## Salmo salar gnb2l1 Guanine nucleotide binding protein (G protein) beta polypeptide 2-like 1

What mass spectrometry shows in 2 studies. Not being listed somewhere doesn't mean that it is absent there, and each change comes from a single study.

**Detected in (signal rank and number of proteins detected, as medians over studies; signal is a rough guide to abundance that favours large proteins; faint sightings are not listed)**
  pituitary gland | no. 43 of 9400 (1 study)
  telencephalon | no. 220 of 9700 (1 study)
  cerebellum | no. 270 of 9300 (1 study)
  medulla oblongata | no. 270 of 9100 (1 study)
  optic tectum | no. 310 of 9400 (1 study)
  skin mucus | no. 170 of 860 (1 study)